== Candida albicans BLM3 – Blm3p ==

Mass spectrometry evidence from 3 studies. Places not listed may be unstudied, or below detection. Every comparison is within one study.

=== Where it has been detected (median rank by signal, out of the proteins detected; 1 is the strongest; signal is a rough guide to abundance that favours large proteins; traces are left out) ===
cultured cells; no. 2100 of 3800 (2 studies, 1900 to 2200)
bone marrow-derived macrophages (Mus musculus with Candida albicans); no. 6000 of 9300 (1 study)

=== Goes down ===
Spider medium vs YNB minimal medium [Candida albicans SC5314 cells]: 2.3x (n=4)